Title: PAM16L2 – Mitochondrial import inner membrane translocase subunit PAM16 like 2 in Arabidopsis thaliana

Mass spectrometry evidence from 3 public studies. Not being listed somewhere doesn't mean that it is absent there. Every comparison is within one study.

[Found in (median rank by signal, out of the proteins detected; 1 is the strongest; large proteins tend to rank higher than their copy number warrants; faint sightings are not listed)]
- cell suspension culture | no. 3200 of 4800 (1 study)
- seed | no. 4300 of 7800 (1 study)

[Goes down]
- light-grown vs dark-grown — Arabidopsis thaliana cell suspension cultures — 1.7-fold (n=4)
- carbon starvation vs control with carbon — Arabidopsis thaliana Col-0 plants — 2.4-fold (n=4)